## Proteins extracted from Schirmer strips holding human tear fluid and conjunctival cells [1-218 of 1091]

Schirmer strips are paper strips placed in the lower conjunctival sac, a routine clinical test of tear production. They soak up tear fluid, and the folded bulb end that touches the conjunctiva can also pick up superficial epithelial cells. Strips from healthy adults, taken from both eyes on several visits, were eluted and their proteins profiled by label-free mass spectrometry. The material combines whole strips with strips cut into the bulb and the remaining part.

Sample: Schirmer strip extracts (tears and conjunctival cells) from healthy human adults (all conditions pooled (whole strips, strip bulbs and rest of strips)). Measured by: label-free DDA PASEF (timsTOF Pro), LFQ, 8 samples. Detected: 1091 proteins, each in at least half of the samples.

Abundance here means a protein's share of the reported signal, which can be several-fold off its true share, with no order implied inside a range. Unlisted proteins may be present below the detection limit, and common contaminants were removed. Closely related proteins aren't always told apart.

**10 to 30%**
ALB (Albumin)

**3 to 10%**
CST4 (Cystatin-S)
IGHA1 (Immunoglobulin heavy constant alpha 1)
IGKC (Immunoglobulin kappa constant)
LTF (Lactotransferrin)
LYZ (Lysozyme C)
PIGR (Polymeric immunoglobulin receptor)
PRR4 (Proline-rich protein 4)

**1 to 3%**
ACTG1 (Actin, cytoplasmic 2)
DMBT1 (Scavenger receptor cysteine-rich domain-containing protein DMBT1)
ENO1 (Alpha-enolase)
JCHAIN (Immunoglobulin J chain)
OPRPN (Opiorphin prepropeptide)
S100A8 (Protein S100-A8)
S100A9 (Protein S100-A9)
SMR3B (Submaxillary gland androgen-regulated protein 3B)

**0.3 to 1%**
ALDH1A1 (Aldehyde dehydrogenase 1A1)
ANXA1 (Annexin A1)
ANXA2/ANXA2P2 (Annexin A2)
C3 (Complement C3)
CLU (Clusterin)
CP (Ceruloplasmin)
CST1 (Cystatin-SN)
GAPDH (Glyceraldehyde-3-phosphate dehydrogenase)
GSN (Gelsolin)
GSTP1 (Glutathione S-transferase P)
HP (Haptoglobin)
HSPA1B/HSPA1A (Heat shock 70 kDa protein 1B)
HSPB1 (Heat shock protein beta-1)
HSPG2 (Basement membrane-specific heparan sulfate proteoglycan core protein)
IGHA2 (Immunoglobulin heavy constant alpha 2)
IGLC2/IGLC3/IGLC6 (Immunoglobulin lambda constant 2)
LPO (Lactoperoxidase)
MSLN (Mesothelin)
PGK1 (Phosphoglycerate kinase 1)
PKM (Pyruvate kinase PKM)
PPIA (Peptidyl-prolyl cis-trans isomerase A)
PRDX1 (Peroxiredoxin-1)
SCGB2A1 (Mammaglobin-B)
TF (Serotransferrin)

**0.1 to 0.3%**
A2M (Alpha-2-macroglobulin)
ACTN4 (Alpha-actinin-4)
AGR2 (Anterior gradient protein 2 homolog)
AHSG (Alpha-2-HS-glycoprotein)
AKR1A1 (Aldo-keto reductase family 1 member A1)
ALDH3A1 (Aldehyde dehydrogenase, dimeric NADP-preferring)
ALDOA (Fructose-bisphosphate aldolase A)
AZGP1 (Zinc-alpha-2-glycoprotein)
B2M (Beta-2-microglobulin)
CALM3/CALM2/CALM1 (Calmodulin-3)
CFB (Complement factor B)
CFL1 (Cofilin-1)
CLIC1 (Chloride intracellular channel protein 1)
CST3 (Cystatin-C)
CTSB (Cathepsin B)
CTSD (Cathepsin D)
EEF1A1P5/EEF1A1 (Putative elongation factor 1-alpha-like 3)
EZR (Ezrin)
FABP5 (Fatty acid-binding protein 5)
GC (Vitamin D-binding protein)
H1-4 (Histone H1.4)
HPX (Hemopexin)
HSP90AA1 (Heat shock protein HSP 90-alpha)
HSPA8 (Heat shock cognate 71 kDa protein)
IGHG1 (Immunoglobulin heavy constant gamma 1)
IGHM (Immunoglobulin heavy constant mu)
LCN2 (Neutrophil gelatinase-associated lipocalin)
LDHA (L-lactate dehydrogenase A chain)
LGALS3 (Galectin-3)
LGALS3BP (Galectin-3-binding protein)
NUCB2 (Nucleobindin-2)
PEBP1 (Phosphatidylethanolamine-binding protein 1)
PFN1 (Profilin-1)
PGAM1 (Phosphoglycerate mutase 1)
PGD (6-phosphogluconate dehydrogenase, decarboxylating)
PLA2G2A (Phospholipase A2, membrane associated)
PRDX5 (Peroxiredoxin-5, mitochondrial)
PSAP (Prosaposin)
RNH1 (Ribonuclease inhibitor)
RPL30 (Large ribosomal subunit protein eL30)
S100A4 (Protein S100-A4)
SCGB1D1 (Secretoglobin family 1D member 1)
SELENBP1 (Methanethiol oxidase)
SERPINA1 (Alpha-1-antitrypsin)
SERPINB1 (Leukocyte elastase inhibitor)
SLPI (Antileukoproteinase)
TAGLN2 (Transgelin-2)
TCN1 (Transcobalamin-1)
TGM2 (Protein-glutamine gamma-glutamyltransferase 2)
TMSB4X (Thymosin beta-4)
TPI1 (Triosephosphate isomerase)
TUBB4B (Tubulin beta-4B chain)
WDR1 (WD repeat-containing protein 1)
YWHAZ (14-3-3 protein zeta/delta)
ZG16B (Pancreatic adenocarcinoma up-regulated factor)

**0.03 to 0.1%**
ACTC1/ACTA1/ACTA2/… (Actin, alpha cardiac muscle 1)
ADH1C/ADH1A (Alcohol dehydrogenase 1C)
ADH5 (Alcohol dehydrogenase class-3)
ADH7 (All-trans-retinol dehydrogenase [NAD(+)] ADH7)
AHNAK (Neuroblast differentiation-associated protein AHNAK)
AKR1C1 (Aldo-keto reductase family 1 member C1)
ALDH1A3 (Retinaldehyde dehydrogenase 3)
ALDOC (Fructose-bisphosphate aldolase C)
AMY2B/AMY2A (Alpha-amylase 2B)
ANXA3 (Annexin A3)
ANXA5 (Annexin A5)
APOA1 (Apolipoprotein A-I)
ARHGDIA (Rho GDP-dissociation inhibitor 1)
ARHGDIB (Rho GDP-dissociation inhibitor 2)
ASS1 (Argininosuccinate synthase)
ATIC (Bifunctional purine biosynthesis protein ATIC)
ATP1A1 (Sodium/potassium-transporting ATPase subunit alpha-1)
C4A (Complement C4-A)
CALR (Calreticulin)
CALU (Calumenin)
CAP1 (Adenylyl cyclase-associated protein 1)
CAPG (Macrophage-capping protein)
CAPN1 (Calpain-1 catalytic subunit)
CBR1 (Carbonyl reductase [NADPH] 1)
CD14 (Monocyte differentiation antigen CD14)
CFH (Complement factor H)
CHI3L2 (Chitinase-3-like protein 2)
CMPK1 (UMP-CMP kinase)
CNDP2 (Cytosolic non-specific dipeptidase)
COMT (Catechol O-methyltransferase)
DEFA3/DEFA1 (Neutrophil defensin 3)
DPP3 (Dipeptidyl peptidase 3)
EEF2 (Elongation factor 2)
F2 (Prothrombin)
FBP1 (Fructose-1,6-bisphosphatase 1)
FES (Tyrosine-protein kinase Fes/Fps)
FGB (Fibrinogen beta chain)
FLNB (Filamin-B)
GDI2 (Rab GDP dissociation inhibitor beta)
GLUL (Glutamine synthetase)
GOLM1 (Golgi membrane protein 1)
GPI (Glucose-6-phosphate isomerase)
GRN (Progranulin)
GSR (Glutathione reductase, mitochondrial)
HNRNPA2B1 (Heterogeneous nuclear ribonucleoproteins A2/B1)
HSP90AB1 (Heat shock protein HSP 90-beta)
HSPA5 (Endoplasmic reticulum chaperone BiP)
IDH1 (Isocitrate dehydrogenase [NADP] cytoplasmic)
IGHG3 (Immunoglobulin heavy constant gamma 3)
IGHV3-7/IGHV3-21/IGHV3-48/… (Immunoglobulin heavy variable 3-7)
IGKV2-28/IGKV2D-28/IGKV2-40/… (Immunoglobulin kappa variable 2-28)
IGKV3-20 (Immunoglobulin kappa variable 3-20)
IL1RN (Interleukin-1 receptor antagonist protein)
KNG1 (Kininogen-1)
KRT19 (Keratin, type I cytoskeletal 19)
KRT7 (Keratin, type II cytoskeletal 7)
KRT8 (Keratin, type II cytoskeletal 8)
LAP3 (Cytosol aminopeptidase)
MDH1 (Malate dehydrogenase, cytoplasmic)
MDH2 (Malate dehydrogenase, mitochondrial)
MIF (Macrophage migration inhibitory factor)
MUC5AC (Mucin-5AC)
MYH14 (Myosin-14)
MYH9 (Myosin-9)
MYL6 (Myosin light polypeptide 6)
NAPRT (Nicotinate phosphoribosyltransferase)
NHERF1 (Na(+)/H(+) exchange regulatory cofactor NHE-RF1)
NME2/NME2P1 (Nucleoside diphosphate kinase B)
NUCB1 (Nucleobindin-1)
P4HB (Protein disulfide-isomerase)
PARK7 (Parkinson disease protein 7)
PDIA3 (Protein disulfide-isomerase A3)
PDLIM1 (PDZ and LIM domain protein 1)
PEBP4 (Phosphatidylethanolamine-binding protein 4)
PLG (Plasminogen)
PLIN3 (Perilipin-3)
PLOD1 (Procollagen-lysine,2-oxoglutarate 5-dioxygenase 1)
PLS3 (Plastin-3)
PPL (Periplakin)
PRDX2 (Peroxiredoxin-2)
PRDX6 (Peroxiredoxin-6)
PSMA7 (Proteasome subunit alpha type-7)
PYGL (Glycogen phosphorylase, liver form)
QSOX1 (Sulfhydryl oxidase 1)
RARRES1 (Retinoic acid receptor responder protein 1)
RNASE4 (Ribonuclease 4)
RNPEP (Aminopeptidase B)
S100A11 (Protein S100-A11)
S100A6 (Protein S100-A6)
SERPINA3 (Alpha-1-antichymotrypsin)
SERPINB5 (Serpin B5)
SERPINC1 (Antithrombin-III)
SFN (14-3-3 protein sigma)
SFRP1 (Secreted frizzled-related protein 1)
SORD (Sorbitol dehydrogenase)
SPARCL1 (SPARC-like protein 1)
TIMP1 (Metalloproteinase inhibitor 1)
TKT (Transketolase)
TMSB10 (Thymosin beta-10)
TPM4 (Tropomyosin alpha-4 chain)
TPP1 (Tripeptidyl-peptidase 1)
TUBA1B (Tubulin alpha-1B chain)
TXN (Thioredoxin)
UBA1 (Ubiquitin-like modifier-activating enzyme 1)
VCP (Transitional endoplasmic reticulum ATPase)
WFDC2 (WAP four-disulfide core domain protein 2)
YWHAB (14-3-3 protein beta/alpha)
YWHAE (14-3-3 protein epsilon)
YWHAQ (14-3-3 protein theta)

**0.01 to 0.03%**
ACTR3 (Actin-related protein 3)
APOH (Beta-2-glycoprotein 1)
CAPN2 (Calpain-2 catalytic subunit)
DNAJC3 (DnaJ homolog subfamily C member 3)
EML2 (Echinoderm microtubule-associated protein-like 2)
FGG (Fibrinogen gamma chain)
GPX1 (Glutathione peroxidase 1)
H1-2 (Histone H1.2)
H2AC14/H2AC12/H2AJ/… (Histone H2A type 1-J)
HEBP2 (Heme-binding protein 2)
IGHV3-74 (Immunoglobulin heavy variable 3-74)
IQGAP1 (Ras GTPase-activating-like protein IQGAP1)
SOD1 (Superoxide dismutase [Cu-Zn])
TYMP (Thymidine phosphorylase)

Apart from albumin, lacrimal gland secretions lead the list: lactotransferrin, lysozyme, cystatin-S, proline-rich protein 4 and opiorphin prepropeptide. Secretory IgA is prominent, seen in the polymeric immunoglobulin receptor, IgA heavy chains and the J chain. Cytoplasmic proteins such as alpha-enolase, actin, GAPDH, S100-A8/A9 and heat shock proteins come from conjunctival cells collected by the strip, while albumin and serotransferrin partly reflect plasma leakage onto the ocular surface. Values are each protein's share of the total signal, not absolute amounts, and all strips came from just two people sampled repeatedly.